== myo-Inositol 2-phosphate ==

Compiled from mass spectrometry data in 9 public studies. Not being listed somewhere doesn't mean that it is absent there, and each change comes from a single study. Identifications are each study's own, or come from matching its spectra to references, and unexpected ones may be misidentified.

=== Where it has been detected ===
liver (Mus musculus)	2 studies
whole animal (Caenorhabditis elegans)	1 study
biceps femoris muscle (Canis lupus familiaris)	1 study
latex (Hevea brasiliensis)	1 study
IMR-90 cells (Homo sapiens)	1 study
small intestine contents (Mus musculus)	1 study
cultured cells (Porphyromonas gingivalis)	1 study
jejunum (Sus scrofa)	1 study